CGNL1 (Cingulin like 1) in Chlorocebus sabaeus [A0A0D9RHM1]

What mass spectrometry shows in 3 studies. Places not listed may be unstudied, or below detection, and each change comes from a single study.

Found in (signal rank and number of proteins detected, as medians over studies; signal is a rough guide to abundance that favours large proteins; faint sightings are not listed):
- Vero E6 cells — no. 1700 of 6100 (1 study)
- Vero E6 cells (Chlorocebus sabaeus with Severe acute respiratory syndrome coronavirus 2) — no. 2000 of 5300 (2 studies, 1800 to 2200)
- COS-7 cells — no. 2700 of 7900 (1 study)